**LOC100037577 – Fasciclin-like protein FLA15 in Triticum aestivum**

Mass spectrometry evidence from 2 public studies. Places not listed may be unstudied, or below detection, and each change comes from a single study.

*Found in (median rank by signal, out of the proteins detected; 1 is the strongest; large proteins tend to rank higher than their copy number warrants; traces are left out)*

  root | rank 3200 of 6100 (1 study)
  leaf | rank 2700 of 4100 (1 study)

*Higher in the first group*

  leaves of hydroponically grown wheat seedlings (cultivar Leningradskaya 6); drought (20% PEG-6000, 8 days) vs control: 1.9-fold (n=3)